# PIAS2 E3 SUMO-protein ligase PIAS2 in Homo sapiens

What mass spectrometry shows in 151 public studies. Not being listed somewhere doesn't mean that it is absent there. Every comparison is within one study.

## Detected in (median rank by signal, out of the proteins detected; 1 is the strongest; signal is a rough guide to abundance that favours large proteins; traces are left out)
• 1321N1 cells: rank 900 of 11000 (1 study)
• sperm: rank 1200 of 4000 (5 studies, 1100 to 3000)
• SK-MEL-28 cells: rank 2200 of 11000 (1 study)
• NCI-H660 cells: rank 2200 of 9500 (1 study)
• D283 Med cells: rank 3400 of 9600 (1 study)
• iPSC-derived cardiomyocytes: rank 3800 of 11000 (1 study)
• RC-K8 cells: rank 3400 of 7800 (1 study)
• iPSC-derived neurons: rank 3500 of 7500 (2 studies, 2300 to 4700)
• Flp-In T-REx 293 cells: rank 3700 of 8300 (1 study)
• testis: rank 3100 of 5700 (1 study)
• PC-3 cells: rank 3900 of 9000 (1 study)
• LNCaP cells: rank 3700 of 7800 (2 studies, 3300 to 4100)
• iPSC-derived midbrain progenitor cells: rank 3400 of 6700 (1 study)
• JJN-3 cells: rank 3900 of 8400 (1 study)
• cerebral organoids: rank 3700 of 7300 (2 studies, 2500 to 4900)
• COR-L24 cells: rank 4100 of 8500 (1 study)
• embryoid bodies: rank 4400 of 9500 (1 study)
• HepG2 cells: rank 4100 of 8100 (2 studies, 3100 to 5100)
• SK-MEL-239 cells: rank 3100 of 4700 (1 study)
• K562 cells: rank 4200 of 7900 (4 studies, 2000 to 4600)
• articular chondrocytes: rank 4000 of 7200 (1 study)
• differentiated neural progenitor cells: rank 3700 of 5900 (1 study)
• BT-474 cells: rank 4300 of 8000 (2 studies, 3900 to 4600)
• HCT-15 cells: rank 3500 of 5400 (1 study)
• THP-1 cells: rank 4100 of 7100 (1 study)
• induced pluripotent stem cells: rank 4300 of 7900 (9 studies, middle half 3400 to 5000)
• HCT116 cells: rank 4300 of 7700 (8 studies, middle half 3900 to 5100)
• RKO cells: rank 3900 of 6300 (2 studies, 3600 to 4200)
• NCI-H929 cells: rank 4500 of 8500 (1 study)
• trophectoderm-like cells: rank 4600 of 8600 (1 study)
• HEK293T cells: rank 4400 of 7600 (10 studies, middle half 3800 to 5100)
• A2780 cells: rank 4400 of 7600 (2 studies, 4300 to 4500)
• iPSC-derived dopaminergic neurons: rank 4800 of 8800 (1 study)
• SH-SY5Y cells: rank 4700 of 8400 (7 studies, 2800 to 5600)
• MIA PaCa-2 cells: rank 4200 of 6900 (2 studies, 3500 to 4900)
• medulloblastoma: rank 4600 of 8200 (1 study)
• HEK293 cells: rank 4700 of 8200 (11 studies, middle half 3900 to 5100)
• medulloblastoma tumor: rank 4700 of 8300 (1 study)
• MM.1S cells: rank 4800 of 8300 (1 study)
• DLD-1 cells: rank 5100 of 9300 (2 studies, 4400 to 5800)
• embryonic stem cells: rank 4100 of 6000 (2 studies, 3500 to 4700)
• A549 cells: rank 4700 of 7900 (3 studies, 3800 to 5900)
• Jurkat cells: rank 4700 of 7700 (3 studies, 3700 to 4800)
• T-REx-293 cells: rank 5100 of 8900 (1 study)
• VCaP cells: rank 4600 of 7100 (1 study)
• HFFF-TERT fibroblasts (Homo sapiens with Human betaherpesvirus 5): rank 4800 of 7800 (1 study)
• SUM159PT cells: rank 4400 of 6400 (1 study)
• U2OS cells: rank 5100 of 8700 (3 studies, 4400 to 5700)
• MEG-01 cells: rank 4700 of 7300 (2 studies, 4600 to 4800)
• iPSC-derived macrophages: rank 5200 of 9100 (1 study)
• melanoma cells: rank 4700 of 7400 (1 study)
• HAP1 cells: rank 4800 of 7600 (3 studies, 4100 to 4800)
• LM2 cells: rank 4800 of 7400 (1 study)
• prostate cancer cells: rank 5500 of 9600 (1 study)
• ARPE-19 cells: rank 5100 of 8300 (1 study)
• A375 cells: rank 4800 of 7400 (2 studies, 3800 to 5800)
• LP-1 cells: rank 5100 of 8100 (1 study)
• Merkel cell carcinoma xenograft tumor (Homo sapiens with Mus musculus): rank 5800 of 11000 (1 study)
• KYSE-270 cells: rank 5100 of 8300 (1 study)
• induced neurons: rank 5100 of 8000 (2 studies, 3800 to 6400)
• mobilized peripheral blood CD34+ cells: rank 5200 of 8300 (1 study)
• MCF7 cells: rank 5000 of 7700 (2 studies, 4600 to 5500)
• LX-2 cells: rank 4900 of 7300 (2 studies, 4800 to 5000)
• BLM cells: rank 5000 of 7700 (1 study)
• U937 cells: rank 4900 of 7300 (1 study)
• MDA-MB-468 cells: rank 6100 of 11000 (1 study)
• HT-29 cells: rank 5700 of 9400 (2 studies, 5500 to 6000)
• colon organoids: rank 5100 of 7500 (1 study)
• MD55A3 cells: rank 5300 of 7700 (1 study)
• Calu-3 cells (Homo sapiens with Severe acute respiratory syndrome coronavirus 2): rank 5200 of 7400 (1 study)
• HEK293 Flp-In cells: rank 5600 of 8400 (1 study)
• SK-MEL-2 cells: rank 5500 of 8000 (1 study)
• SNU-C5 cells (Homo sapiens with Escherichia coli): rank 5900 of 9100 (1 study)
• SNU-C5 cells: rank 5600 of 8000 (1 study)
• LS180 cells: rank 6500 of 11000 (1 study)
• lymphoma cell lines: rank 6000 of 9100 (1 study)
• MDA-MB-231 cells: rank 6100 of 9300 (2 studies, 5900 to 6200)
• SW1463 cells: rank 5900 of 8600 (1 study)
• Huh7 cells: rank 6500 of 10000 (2 studies, 6300 to 6800)
• PSN1 cells: rank 6200 of 8900 (1 study)

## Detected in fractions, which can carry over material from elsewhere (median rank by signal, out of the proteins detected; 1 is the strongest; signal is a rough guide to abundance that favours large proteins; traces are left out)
• HEK293F cells, nucleus: rank 740 of 5100 (1 study)

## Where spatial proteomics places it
• nucleus: NCI-H1568 cells, NCI-H1975 cells, NCI-H2009 cells, NCI-H727 cells

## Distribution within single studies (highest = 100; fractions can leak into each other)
• HCC1569 cells 100, HCC1187 cells 86, BT-549 cells 64, LCC2 cells 55, down to HCC1937 cells 38
• NALL-1 cells 100, SUP-B15 cells 97, MHH-CALL-2 cells 80, REH cells 78, down to MOLT-4 cells 32
• COR-L24 cells 100, KYSE-270 cells 40, TT cells 28, SU.86.86 cells 12
• induced pluripotent stem cells 100, iPSC-derived endothelial cells 12
• fractions of neural stem cells: nucleus 100, whole 44, cytosol 30

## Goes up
• SARS-CoV-2 infection (24 h) vs mock, in human Calu-3 cells: 1.5x (n=3)
• cortical organoids (IDMA medium) vs undifferentiated iPSCs, in 10-week cortical organoids differentiated from human induced pluripotent stem cells vs human induced pluripotent stem cells (UCLiOO017-A-1 line): quantified only in IDMA organoid (n=3)
• BRG1 knockout after 8 months vs early time point, in human HCT116 colorectal cancer cells: 1.7x (n=2)
• HA-tagged Orf9b expression vs mock, in TOM70 knockdown cells, in human HEK293 cells grown on galactose medium: quantified only in KD Orf9b (n=4)
• iPSC 201B7 vs parental dermal fibroblasts, in human induced pluripotent stem cells 201B7 vs human dermal fibroblasts HDF1388 in culture: 2.4x (n=3)
• day 11 of differentiation vs day 0 iPSCs, in human Ff-I01 iPSCs differentiated into hepatocyte-like cells in 2D culture: 4.1x (n=3)
• day 13 of differentiation vs day 0 iPSCs, in human Ff-I01 iPSCs differentiated into hepatocyte-like cells in 2D culture: 21x (n=3)
• day 17 of differentiation vs day 0 iPSCs, in human Ff-I01 iPSCs differentiated into hepatocyte-like cells in 2D culture: 28x (n=2)
• day 21 of differentiation vs day 0 iPSCs, in human Ff-I01 iPSCs differentiated into hepatocyte-like cells in 2D culture: 13x (n=3)
• erdafitinib-resistant vs parental, in human JMSU1 bladder cancer cells: 1.5x (n=3)
• squamous cell carcinoma vs adenocarcinoma, in early-stage non-small cell lung cancer tumours: 1.3x (n=32)
• large cell neuroendocrine carcinoma vs adenocarcinoma, in early-stage non-small cell lung cancer tumours: 2x (n=10)
• 500 nM brequinar (7 days) vs DMSO, in human PaTu-8902 pancreatic cancer cells: 1.5x (n=3)
• 5 uM brequinar (7 days) vs DMSO, in human PaTu-8902 pancreatic cancer cells: 2x (n=3)
• PC3 prostate cancer cells vs benign RWPE-1 cells, both in MEM, in human PC3 prostate cancer cells vs human RWPE-1 benign prostate epithelial cells: 1.7x (n=3)

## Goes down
• gemcitabine (20 nM, 24 h) vs untreated, in human A375 melanoma cells: 1.7x (n=3)
• doxycycline-induced EWSR1-FLI1 knockdown vs untreated, in human A673 Ewing sarcoma cells with doxycycline-inducible EWSR1-FLI1 shRNA: 1.6x (n=3)
• doxycycline-induced EWSR1-FLI1 knockdown vs untreated, in human CHLA-10 Ewing sarcoma cells with doxycycline-inducible EWSR1-FLI1 shRNA: 1.9x (n=3)
• menadione vs untreated, in human DU145 prostate cancer cells: 2.1x (n=4)
• embryoid body differentiation vs undifferentiated stem cells, in embryoid bodies differentiated from human HS980 embryonic stem cells vs human HS980 embryonic stem cells: 1.5x (n=3)
• MERS-CoV infection (24 h) vs mock, in human Huh7 hepatoma cells: 1.4x (n=3)
• Inflachromene (5 days) vs untreated, in proliferative early-passage human IMR90 lung fibroblasts: 1.8x (n=3)
• serum starvation (0.01% FBS, 1 day) vs complete medium, in proliferative early-passage human IMR90 lung fibroblasts: 1.6x (n=3)
• day 7 of neuronal induction vs undifferentiated iPSCs, in human iPSC-derived cells carrying doxycycline-inducible NGN2, cultured feeder-free: 2.2x (n=3)
• day 14 of neuronal induction vs undifferentiated iPSCs, in human iPSC-derived cells carrying doxycycline-inducible NGN2, cultured feeder-free: 2.9x (n=3)
• iPSC-derived endothelial cells (day 21) vs undifferentiated iPSCs, in human iPSC-derived endothelial cells vs human induced pluripotent stem cells: 7.3x (n=3)
• day 28 of neuronal differentiation vs undifferentiated iPSCs, in human KOLF2.1J iPSCs differentiated into neurons in culture: 1.6x (n=5)
• day 3 vs day 0 of doxycycline-induced NGN3 differentiation, in human NGN3-inducible iPSC-derived neurons (NGN3m line) differentiated in culture: quantified only in Day 0 (n=3)
• day 5 vs day 0 of doxycycline-induced NGN3 differentiation, in human NGN3-inducible iPSC-derived neurons (NGN3m line) differentiated in culture: quantified only in Day 0 (n=3)
• 10 nM R1881 vs ethanol vehicle, in human LNCaP cells grown in charcoal-stripped serum medium: 2.1x (n=3)
• long-term estrogen-deprived (LTED) cells in their own estrogen-free medium vs parental cells in normal medium, in human MCF7 breast cancer cells: 2.7x (n=3)
• palbociclib (7 days) vs DMSO, in serum-containing medium, in human MDA-MB-231 breast cancer cells: 2.7x (n=2)
• palbociclib (7 days) vs DMSO, serum-free medium for the last 24 h, in human MDA-MB-231 breast cancer cells: 2.5x (n=3)
• TR-57 (150 nM, 48 h) vs DMSO vehicle, in human MDA-MB-231 triple-negative breast cancer cells: 1.6x (n=11)
• palbociclib 6 days vs 2 days, in human RPE1 cells arrested in G1 with palbociclib: 1.9x (n=3)
• enlarged cells vs contact-inhibited cells, both in palbociclib for 6 days, in human RPE1 cells arrested in G1 with palbociclib: 1.9x (n=3)
• differentiation for 10 days vs undifferentiated, wild type, in human SH-SY5Y neuroblastoma cells: 1.6x (n=3)
• acidic pH 6.4 vs pH 7.4, both in hypoxia, in human SW1222 colorectal cancer cells: 1.6x (n=3)
• reconditioning with whole blood vs decellularized, in tissue-engineered human veins: 1.3x (n=15)

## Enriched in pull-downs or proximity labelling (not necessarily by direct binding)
• IQGAP3 promoter region 1 DNA pull-down vs control pull-down, in biotinylated DNA pull-downs from nuclear extracts of human glioblastoma stem cells: 7x (n=2)
• IQGAP3 promoter region 2 DNA pull-down vs control pull-down, in biotinylated DNA pull-downs from nuclear extracts of human glioblastoma stem cells: 7.3x (n=2)
• SRBD1-HA pull-down vs parental cells without HA tag, in anti-HA pull-downs from formaldehyde-crosslinked human HAP1 cells: quantified only in SRBD1-HA bait (n=4)
• EHMT2-BirA*Flag pull-down vs BirA*Flag alone, in streptavidin pull-downs from human HEK293 cells: 6x (n=3)
• MAFG miniTurbo pull-down (DMSO) vs NLS-miniTurbo control, in streptavidin pull-downs of biotinylated proteins from human HEK293T cells expressing miniTurbo fusions: quantified only in MAFG DMSO (n=2)
• ZNF746 miniTurbo pull-down (DMSO) vs NLS-miniTurbo control, in streptavidin pull-downs of biotinylated proteins from human HEK293T cells expressing miniTurbo fusions: quantified only in ZNF746 DMSO (n=3)
• FOXA1-BioID vs GFP-BioID, in streptavidin pull-downs of BioID fusions from human LNCaP cells: 5.9x (n=3)
• C/EBPα p42-BirA vs BirA alone, in neutravidin pull-downs of biotinylated proteins from human NB4 cells expressing BirA ligase: 4x (n=8)
• C/EBPα p30-BirA vs BirA alone, in neutravidin pull-downs of biotinylated proteins from human NB4 cells expressing BirA ligase: 3x (n=4)
• TurboID-PML wild type vs TurboID alone, both with arsenic trioxide, in streptavidin pull-downs from human U2OS cell lines stably expressing TurboID constructs: quantified only in PML WT ATO (n=3)
• YFP-PML pull-down vs wild-type control pull-down, both untreated, in anti-GFP nanobody pull-downs from nuclear extracts of human U2OS cells: 3.2x (n=4)
• YFP-PML pull-down vs wild-type control pull-down, both treated with 1 uM arsenic for 2 h, in anti-GFP nanobody pull-downs from nuclear extracts of human U2OS cells: 23x (n=4)
• SUMO2/3 pull-down vs IgG control pull-down, vehicle-treated, in RIME chromatin pull-downs from human VCaP cells: 31x (n=3)
• AR pull-down vs normal rabbit serum control pull-down, both with DHT for 2 h, in RIME chromatin pull-downs from human VCaP cells: quantified only in AR DMSO DHT (n=3)

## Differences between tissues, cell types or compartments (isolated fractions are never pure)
• nuclear fraction vs cytoplasmic fraction, in Homo sapiens HEK293F cells: 15x higher (n=4)
• nucleus vs whole cell input, in human neural stem cells: 2.2x higher (n=4)
• nucleus vs cytosol, in human neural stem cells: 3.2x higher (n=4)

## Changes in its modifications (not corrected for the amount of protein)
• S499 phosphorylation (O75928): 10% serum (10 min) vs untreated, in human ML-1 cells: 96x lower (n=4)
• T501 phosphorylation (O75928): 10% serum (10 min) vs untreated, in human HaCaT cells: 2x lower (n=4)